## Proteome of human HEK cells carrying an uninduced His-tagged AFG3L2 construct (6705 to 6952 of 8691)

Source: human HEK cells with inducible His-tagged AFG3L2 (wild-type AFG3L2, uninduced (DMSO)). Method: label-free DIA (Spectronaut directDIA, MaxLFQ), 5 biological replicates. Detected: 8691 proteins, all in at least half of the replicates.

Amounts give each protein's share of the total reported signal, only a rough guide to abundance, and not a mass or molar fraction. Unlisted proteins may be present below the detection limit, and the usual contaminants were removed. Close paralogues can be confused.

rank,gene,accession,protein_name,abundance (ppm),seen_in
6705,COLGALT2,Q8IYK4,Procollagen galactosyltransferase 2,2.9,5/5
6706,MICAL2,O94851,[F-actin]-monooxygenase MICAL2,2.9,5/5
6707,PIK3CA,P42336,"Phosphatidylinositol 4,5-bisphosphate 3-kinase catalytic subunit alpha isoform",2.9,5/5
6708,RMI1,Q9H9A7,RecQ-mediated genome instability protein 1,2.9,5/5
6709,DSE,Q9UL01,Dermatan-sulfate epimerase,2.9,5/5
6710,SLC66A2,Q8N2U9,Solute carrier family 66 member 2,2.9,5/5
6711,ATXN1,P54253,Ataxin-1,2.9,5/5
6712,MAPKBP1,O60336,Mitogen-activated protein kinase-binding protein 1,2.9,5/5
6713,NDUFB7,P17568,NADH dehydrogenase [ubiquinone] 1 beta subcomplex subunit 7,2.9,5/5
6714,HIVEP2,P31629,Transcription factor HIVEP2,2.9,5/5
6715,CCND1,P24385,G1/S-specific cyclin-D1,2.9,5/5
6716,DAAM1,Q9Y4D1,Disheveled-associated activator of morphogenesis 1,2.9,5/5
6717,PRXL2C,Q7RTV5,Peroxiredoxin-like 2C,2.9,5/5
6718,SLC22A5,O76082,Organic cation/carnitine transporter 2,2.9,5/5
6719,ITGB1BP1,O14713,Integrin beta-1-binding protein 1,2.9,5/5
6720,DOCK8,Q8NF50,Dedicator of cytokinesis protein 8,2.9,5/5
6721,ASB7,Q9H672,Ankyrin repeat and SOCS box protein 7,2.9,5/5
6722,TEC,P42680,Tyrosine-protein kinase Tec,2.9,5/5
6723,ZNF280D,Q6N043,Zinc finger protein 280D,2.9,5/5
6724,PSMG4,Q5JS54,Proteasome assembly chaperone 4,2.9,5/5
6725,TMEM102,Q8N9M5,Transmembrane protein 102,2.9,5/5
6726,SALL1,Q9NSC2,Sal-like protein 1,2.9,5/5
6727,BUD31,P41223,Protein BUD31 homolog,2.9,5/5
6728,PAM,P19021,Peptidyl-glycine alpha-amidating monooxygenase,2.9,5/5
6729,AHNAK2,Q8IVF2,Protein AHNAK2,2.9,5/5
6730,IFT46,Q9NQC8,Intraflagellar transport protein 46 homolog,2.9,5/5
6731,CYP2J2,P51589,Cytochrome P450 2J2,2.9,5/5
6732,UGCG,Q16739,Ceramide glucosyltransferase,2.9,5/5
6733,FOXA1,P55317,Hepatocyte nuclear factor 3-alpha,2.9,4/5
6734,MIIP,Q5JXC2,Migration and invasion-inhibitory protein,2.9,5/5
6735,NARS2,Q96I59,Asparaginyl-tRNA synthetase,2.9,5/5
6736,MBNL1,Q9NR56,Muscleblind-like protein 1,2.9,5/5
6737,MEX3B,Q6ZN04,RNA-binding protein MEX3B,2.9,5/5
6738,EIF2AK3,Q9NZJ5,Eukaryotic translation initiation factor 2-alpha kinase 3,2.9,5/5
6739,MSL2,Q9HCI7,E3 ubiquitin-protein ligase MSL2,2.9,5/5
6740,ZFHX3,Q15911,Zinc finger homeobox protein 3,2.9,5/5
6741,BLOC1S6,Q9UL45,Biogenesis of lysosome-related organelles complex 1 subunit 6,2.9,5/5
6742,DNAJC25,Q9H1X3,DnaJ homolog subfamily C member 25,2.9,5/5
6743,GALNT6,Q8NCL4,Polypeptide N-acetylgalactosaminyltransferase 6,2.9,5/5
6744,ZNF419,Q96HQ0,Zinc finger protein 419,2.9,5/5
6745,WWC2,Q6AWC2,Protein WWC2,2.9,5/5
6746,PLAT,P00750,Tissue-type plasminogen activator,2.9,5/5
6747,FAM200A,Q8TCP9,Protein FAM200A,2.9,5/5
6748,WDFY2,Q96P53,WD repeat and FYVE domain-containing protein 2,2.9,5/5
6749,DGKD,Q16760,Diacylglycerol kinase delta,2.8,5/5
6750,CLCN6,P51797,H(+)/Cl(-) exchange transporter 6,2.8,5/5
6751,PTPRU,Q92729,Receptor-type tyrosine-protein phosphatase U,2.8,5/5
6752,SNRNP48,Q6IEG0,U11/U12 small nuclear ribonucleoprotein 48 kDa protein,2.8,5/5
6753,ZNF865,P0CJ78,Zinc finger protein 865,2.8,5/5
6754,CDKN2C,P42773,Cyclin-dependent kinase 4 inhibitor C,2.8,5/5
6755,ENKD1,Q9H0I2,Enkurin domain-containing protein 1,2.8,5/5
6756,COQ3,Q9NZJ6,"Ubiquinone biosynthesis O-methyltransferase, mitochondrial",2.8,5/5
6757,PYROXD1,Q8WU10,Pyridine nucleotide-disulfide oxidoreductase domain-containing protein 1,2.8,5/5
6758,ASXL2,Q76L83,Putative Polycomb group protein ASXL2,2.8,5/5
6759,TTC17,Q96AE7,Tetratricopeptide repeat protein 17,2.8,5/5
6760,TBCEL,Q5QJ74,Tubulin-specific chaperone cofactor E-like protein,2.8,5/5
6761,ANO10,Q9NW15,Anoctamin-10,2.8,5/5
6762,NOCT,Q9UK39,Nocturnin,2.8,5/5
6763,ACVR1,Q04771,Activin receptor type-1,2.8,5/5
6764,KIF16B,Q96L93,Kinesin-like protein KIF16B,2.8,5/5
6765,AUTS2,Q8WXX7,Autism susceptibility gene 2 protein,2.8,5/5
6766,CHMP3,Q9Y3E7,Charged multivesicular body protein 3,2.8,5/5
6767,BNIP3,Q12983,BCL2/adenovirus E1B 19 kDa protein-interacting protein 3,2.8,5/5
6768,MBD6,Q96DN6,Methyl-CpG-binding domain protein 6,2.8,5/5
6769,FAAP24,Q9BTP7,Fanconi anemia core complex-associated protein 24,2.8,5/5
6770,LMLN,Q96KR4,Leishmanolysin-like peptidase,2.8,5/5
6771,BTBD10,Q9BSF8,BTB/POZ domain-containing protein 10,2.8,5/5
6772,TMOD2,Q9NZR1,Tropomodulin-2,2.8,5/5
6773,TCTN2,Q96GX1,Tectonic-2,2.8,5/5
6774,SYTL5,Q8TDW5,Synaptotagmin-like protein 5,2.8,5/5
6775,PNPLA8,Q9NP80,Calcium-independent phospholipase A2-gamma,2.8,5/5
6776,SDK1,Q7Z5N4,Protein sidekick-1,2.8,5/5
6777,PRNP,P04156,Major prion protein,2.8,5/5
6778,TNKS2,Q9H2K2,Poly [ADP-ribose] polymerase tankyrase-2,2.8,5/5
6779,YAP1,P46937,Transcriptional coactivator YAP1,2.8,5/5
6780,CENATAC,Q86UT8,Centrosomal AT-AC splicing factor,2.8,5/5
6781,TUBGCP5,Q96RT8,Gamma-tubulin complex component 5,2.8,5/5
6782,SLC25A25,Q6KCM7,Mitochondrial adenyl nucleotide antiporter SLC25A25,2.8,5/5
6783,GCDH,Q92947,"Glutaryl-CoA dehydrogenase, mitochondrial",2.8,5/5
6784,TRAM2,Q15035,Translocating chain-associated membrane protein 2,2.8,5/5
6785,UIMC1,Q96RL1,BRCA1-A complex subunit RAP80,2.8,5/5
6786,SNTA1,Q13424,Alpha-1-syntrophin,2.8,5/5
6787,FHIT,P49789,Bis(5'-adenosyl)-triphosphatase,2.8,5/5
6788,GPRIN3,Q6ZVF9,G protein-regulated inducer of neurite outgrowth 3,2.8,5/5
6789,CCDC120,Q96HB5,Coiled-coil domain-containing protein 120,2.8,5/5
6790,SLC35C2,Q9NQQ7,Solute carrier family 35 member C2,2.8,5/5
6791,AP1S2,P56377,AP-1 complex subunit sigma-2,2.8,5/5
6792,SFN,P31947,14-3-3 protein sigma,2.8,5/5
6793,KATNAL1,Q9BW62,Katanin p60 ATPase-containing subunit A-like 1,2.8,5/5
6794,TMEM67,Q5HYA8,Meckelin,2.8,5/5
6795,ZNF667,Q5HYK9,Zinc finger protein 667,2.8,5/5
6796,CDCA3,Q99618,Cell division cycle-associated protein 3,2.8,5/5
6797,ANKRD49,Q8WVL7,Ankyrin repeat domain-containing protein 49,2.8,5/5
6798,BROX,Q5VW32,BRO1 domain-containing protein BROX,2.8,5/5
6799,RNF150,Q9ULK6,RING finger protein 150,2.8,5/5
6800,ADAM10,O14672,Disintegrin and metalloproteinase domain-containing protein 10,2.8,5/5
6801,ZNF335,Q9H4Z2,Zinc finger protein 335,2.7,5/5
6802,CAMK1D,Q8IU85,Calcium/calmodulin-dependent protein kinase type 1D,2.7,5/5
6803,ARHGAP32,A7KAX9,Rho GTPase-activating protein 32,2.7,5/5
6804,RECK,O95980,Reversion-inducing cysteine-rich protein with Kazal motifs,2.7,4/5
6805,RNF166,Q96A37,E3 ubiquitin-protein ligase RNF166,2.7,5/5
6806,CACTIN,Q8WUQ7,Splicing factor Cactin,2.7,5/5
6807,MTFR1,Q15390,Mitochondrial fission regulator 1,2.7,5/5
6808,NSUN3,Q9H649,"tRNA (cytosine(34)-C(5))-methyltransferase, mitochondrial",2.7,5/5
6809,SLC35F2,Q8IXU6,Solute carrier family 35 member F2,2.7,5/5
6810,CASP8AP2,Q9UKL3,CASP8-associated protein 2,2.7,5/5
6811,LIFR,P42702,Leukemia inhibitory factor receptor,2.7,5/5
6812,ZNF696,Q9H7X3,Zinc finger protein 696,2.7,5/5
6813,ABCD4,O14678,Lysosomal cobalamin transporter ABCD4,2.7,5/5
6814,ZSCAN21,Q9Y5A6,Zinc finger and SCAN domain-containing protein 21,2.7,5/5
6815,INO80B,Q9C086,INO80 complex subunit B,2.7,5/5
6816,HS6ST2,Q96MM7,Heparan-sulfate 6-O-sulfotransferase 2,2.7,5/5
6817,SYN2,Q92777,Synapsin-2,2.7,5/5
6818,WASF3,Q9UPY6,Actin-binding protein WASF3,2.7,5/5
6819,RNF139,Q8WU17,E3 ubiquitin-protein ligase RNF139,2.7,5/5
6820,MELTF,P08582,Melanotransferrin,2.7,5/5
6821,FBXO28,Q9NVF7,F-box only protein 28,2.7,5/5
6822,DNAJC18,Q9H819,DnaJ homolog subfamily C member 18,2.7,5/5
6823,SLF2,Q8IX21,SMC5-SMC6 complex localization factor protein 2,2.7,5/5
6824,PLAGL2,Q9UPG8,Zinc finger protein PLAGL2,2.7,5/5
6825,AGO3,Q9H9G7,Protein argonaute-3,2.7,5/5
6826,KHNYN,O15037,Protein KHNYN,2.7,5/5
6827,FBXL16,Q8N461,F-box/LRR-repeat protein 16,2.7,5/5
6828,APLP1,P51693,Amyloid beta precursor like protein 1,2.7,5/5
6829,TATDN2,Q93075,3'-5' RNA nuclease TATDN2,2.7,5/5
6830,KLHL41,O60662,Kelch-like protein 41,2.7,5/5
6831,YKT6,O15498,Synaptobrevin homolog YKT6,2.7,5/5
6832,C11orf54,Q9H0W9,Ester hydrolase C11orf54,2.7,5/5
6833,GUCY1A2,P33402,Guanylate cyclase soluble subunit alpha-2,2.7,5/5
6834,EOLA1/EOLA2,Q8TE69,Protein EOLA1,2.7,5/5
6835,LRP11,Q86VZ4,Low-density lipoprotein receptor-related protein 11,2.7,5/5
6836,ZNF746,Q6NUN9,Zinc finger protein 746,2.7,5/5
6837,PRADC1,Q9BSG0,Protease-associated domain-containing protein 1,2.7,5/5
6838,SYNM,O15061,Synemin,2.7,5/5
6839,IPP,Q9Y573,Actin-binding protein IPP,2.7,5/5
6840,ZXDC,Q2QGD7,Zinc finger protein ZXDC,2.7,5/5
6841,ZNF875,P10072,Zinc finger protein 875,2.7,5/5
6842,FRMD4A,Q9P2Q2,FERM domain-containing protein 4A,2.7,5/5
6843,KLHL21,Q9UJP4,Kelch-like protein 21,2.7,5/5
6844,ISCA2,Q86U28,"Iron-sulfur cluster assembly 2 homolog, mitochondrial",2.7,5/5
6845,SLC20A2,Q08357,Sodium-dependent phosphate transporter 2,2.7,5/5
6846,MOB3A,Q96BX8,MOB kinase activator 3A,2.7,5/5
6847,RNF26,Q9BY78,E3 ubiquitin-protein ligase RNF26,2.7,5/5
6848,RPGR,Q92834,X-linked retinitis pigmentosa GTPase regulator,2.7,5/5
6849,COX10,Q12887,"Protoheme IX farnesyltransferase, mitochondrial",2.7,5/5
6850,ASIC1,P78348,Acid-sensing ion channel 1,2.7,5/5
6851,RAD51B,O15315,DNA repair protein RAD51 homolog 2,2.7,5/5
6852,ATRN,O75882,Attractin,2.7,5/5
6853,IL6ST,P40189,Interleukin-6 receptor subunit beta,2.7,5/5
6854,SLC9A7,Q96T83,Sodium/hydrogen exchanger 7,2.7,5/5
6855,KSR1,Q8IVT5,Kinase suppressor of Ras 1,2.7,5/5
6856,ULBP3,Q9BZM4,UL16-binding protein 3,2.7,5/5
6857,M6PR,P20645,Cation-dependent mannose-6-phosphate receptor,2.7,5/5
6858,ASTN1,O14525,Astrotactin-1,2.7,5/5
6859,ANKRD13D,Q6ZTN6,Ankyrin repeat domain-containing protein 13D,2.7,5/5
6860,SIRT7,Q9NRC8,NAD-dependent protein deacetylase sirtuin-7,2.7,5/5
6861,CDK14,O94921,Cyclin-dependent kinase 14,2.7,5/5
6862,ZHX3,Q9H4I2,Zinc fingers and homeoboxes protein 3,2.7,5/5
6863,KANK1,Q14678,KN motif and ankyrin repeat domain-containing protein 1,2.7,5/5
6864,ZNF226,Q9NYT6,Zinc finger protein 226,2.6,5/5
6865,POGLUT3,Q7Z4H8,Protein O-glucosyltransferase 3,2.6,5/5
6866,RNASEH2C,Q8TDP1,Ribonuclease H2 subunit C,2.6,5/5
6867,USP46,P62068,Ubiquitin carboxyl-terminal hydrolase 46,2.6,5/5
6868,LRRC14,Q15048,Leucine-rich repeat-containing protein 14,2.6,5/5
6869,ZSWIM7,Q19AV6,Zinc finger SWIM domain-containing protein 7,2.6,5/5
6870,ELMO1,Q92556,Engulfment and cell motility protein 1,2.6,5/5
6871,FANCL,Q9NW38,E3 ubiquitin-protein ligase FANCL,2.6,5/5
6872,ZNF574,Q6ZN55,Zinc finger protein 574,2.6,5/5
6873,SYNE3,Q6ZMZ3,Nesprin-3,2.6,5/5
6874,PTP4A2,Q12974,Protein tyrosine phosphatase type IVA 2,2.6,5/5
6875,MED13L,Q71F56,Mediator of RNA polymerase II transcription subunit 13-like,2.6,5/5
6876,SUSD5,O60279,Sushi domain-containing protein 5,2.6,5/5
6877,GORAB,Q5T7V8,RAB6-interacting golgin,2.6,5/5
6878,NUDT18,Q6ZVK8,8-oxo-dGDP phosphatase NUDT18,2.6,5/5
6879,GRAMD1B,Q3KR37,Protein Aster-B,2.6,5/5
6880,RAB3IL1,Q8TBN0,Guanine nucleotide exchange factor for Rab-3A,2.6,5/5
6881,NHLRC3,Q5JS37,NHL repeat-containing protein 3,2.6,5/5
6882,BLTP1,Q2LD37,Bridge-like lipid transfer protein family member 1,2.6,5/5
6883,CEP89,Q96ST8,Centrosomal protein of 89 kDa,2.6,5/5
6884,LARGE2,Q8N3Y3,Xylosyl- and glucuronyltransferase LARGE2,2.6,5/5
6885,EPB41L4B,Q9H329,Band 4.1-like protein 4B,2.6,5/5
6886,TSTD2,Q5T7W7,Thiosulfate sulfurtransferase/rhodanese-like domain-containing protein 2,2.6,5/5
6887,BTBD8,Q5XKL5,BTB/POZ domain-containing protein 8,2.6,5/5
6888,PIK3C2B,O00750,Phosphatidylinositol 4-phosphate 3-kinase C2 domain-containing subunit beta,2.6,5/5
6889,CHPF,Q8IZ52,Chondroitin sulfate synthase 2,2.6,5/5
6890,CERCAM,Q5T4B2,Inactive glycosyltransferase 25 family member 3,2.6,5/5
6891,FAM83G,A6ND36,Protein FAM83G,2.6,5/5
6892,BICC1,Q9H694,Protein bicaudal C homolog 1,2.6,5/5
6893,RSRP1,Q9BUV0,Arginine/serine-rich protein 1,2.6,5/5
6894,MTBP,Q96DY7,Mdm2-binding protein,2.6,5/5
6895,GCNT1,Q02742,"Beta-1,3-galactosyl-O-glycosyl-glycoprotein beta-1,6-N-acetylglucosaminyltransferase",2.6,5/5
6896,ABCD1,P33897,ATP-binding cassette sub-family D member 1,2.6,5/5
6897,FAM200C,Q8IZ13,Protein FAM200C,2.6,5/5
6898,CYHR1,Q6ZMK1,Cysteine and histidine-rich protein 1,2.6,5/5
6899,MVP,Q14764,Major vault protein,2.6,5/5
6900,KCTD18,Q6PI47,BTB/POZ domain-containing protein KCTD18,2.6,5/5
6901,SNRK,Q9NRH2,SNF-related serine/threonine-protein kinase,2.6,5/5
6902,WHAMM,Q8TF30,"WASP homolog-associated protein with actin, membranes and microtubules",2.6,5/5
6903,ETNK2,Q9NVF9,Ethanolamine kinase 2,2.6,5/5
6904,CYBRD1,Q53TN4,Plasma membrane ascorbate-dependent reductase CYBRD1,2.6,5/5
6905,ZNF521,Q96K83,Zinc finger protein 521,2.6,5/5
6906,JAM2,P57087,Junctional adhesion molecule B,2.6,5/5
6907,EXO1,Q9UQ84,Exonuclease 1,2.6,5/5
6908,FTL,P02792,Ferritin light chain,2.6,5/5
6909,CDR2,Q01850,Cerebellar degeneration-related protein 2,2.6,5/5
6910,PHLPP2,Q6ZVD8,PH domain leucine-rich repeat-containing protein phosphatase 2,2.6,5/5
6911,TMEM68,Q96MH6,DGAT1/2-independent enzyme synthesizing storage lipids,2.6,5/5
6912,LAMA5,O15230,Laminin subunit alpha-5,2.6,5/5
6913,POLI,Q9UNA4,DNA polymerase iota,2.6,5/5
6914,PRR5,P85299,Proline-rich protein 5,2.6,5/5
6915,LIMK1,P53667,LIM domain kinase 1,2.6,5/5
6916,TULP3,O75386,Tubby-related protein 3,2.6,5/5
6917,NRBP2,Q9NSY0,Nuclear receptor-binding protein 2,2.6,5/5
6918,MFSD6,Q6ZSS7,Major facilitator superfamily domain-containing protein 6,2.6,5/5
6919,PTGR1,Q14914,Prostaglandin reductase 1,2.6,5/5
6920,ADAM22,Q9P0K1,Disintegrin and metalloproteinase domain-containing protein 22,2.6,5/5
6921,CRELD1,Q96HD1,Protein disulfide isomerase CRELD1,2.6,5/5
6922,ZCCHC12,Q6PEW1,Zinc finger CCHC domain-containing protein 12,2.5,5/5
6923,SCYL3,Q8IZE3,Protein-associating with the carboxyl-terminal domain of ezrin,2.5,5/5
6924,SEMA4F,O95754,Semaphorin-4F,2.5,5/5
6925,KATNBL1,Q9H079,KATNB1-like protein 1,2.5,5/5
6926,ZBED4,O75132,Zinc finger BED domain-containing protein 4,2.5,5/5
6927,ATP8B2,P98198,Phospholipid-transporting ATPase ID,2.5,5/5
6928,SPICE1,Q8N0Z3,Spindle and centriole-associated protein 1,2.5,5/5
6929,NIPSNAP3B,Q9BS92,Protein NipSnap homolog 3B,2.5,5/5
6930,CDC25A,P30304,M-phase inducer phosphatase 1,2.5,5/5
6931,NFE2L1,Q14494,Endoplasmic reticulum membrane sensor NFE2L1,2.5,5/5
6932,CACNB1,Q02641,Voltage-dependent L-type calcium channel subunit beta-1,2.5,5/5
6933,SNAP25,P60880,Synaptosomal-associated protein 25,2.5,5/5
6934,SPATA2L,Q8IUW3,Spermatogenesis-associated protein 2-like protein,2.5,5/5
6935,SNUPN,O95149,Snurportin-1,2.5,5/5
6936,ANO5,Q75V66,Anoctamin-5,2.5,5/5
6937,HES4,Q9HCC6,Transcription factor HES-4,2.5,5/5
6938,MCUR1,Q96AQ8,Mitochondrial calcium uniporter regulator 1,2.5,5/5
6939,TLX3,O43711,T-cell leukemia homeobox protein 3,2.5,5/5
6940,DDX60,Q8IY21,Probable ATP-dependent RNA helicase DDX60,2.5,5/5
6941,SDC1,P18827,Syndecan-1,2.5,5/5
6942,NBR1,Q14596,Next to BRCA1 gene 1 protein,2.5,5/5
6943,OSBP2,Q969R2,Oxysterol-binding protein 2,2.5,5/5
6944,PIK3AP1,Q6ZUJ8,Phosphoinositide 3-kinase adapter protein 1,2.5,5/5
6945,LYSMD2,Q8IV50,LysM and putative peptidoglycan-binding domain-containing protein 2,2.5,5/5
6946,FAN1,Q9Y2M0,Fanconi-associated nuclease 1,2.5,5/5
6947,ZSCAN29,Q8IWY8,Zinc finger and SCAN domain-containing protein 29,2.5,5/5
6948,TPST2,O60704,Protein-tyrosine sulfotransferase 2,2.5,5/5
6949,PALM3,A6NDB9,Paralemmin-3,2.5,5/5
6950,SH3RF3,Q8TEJ3,E3 ubiquitin-protein ligase SH3RF3,2.5,5/5
6951,YAE1,Q9NRH1,Protein YAE1 homolog,2.5,5/5
6952,NSMAF,Q92636,Protein FAN,2.5,5/5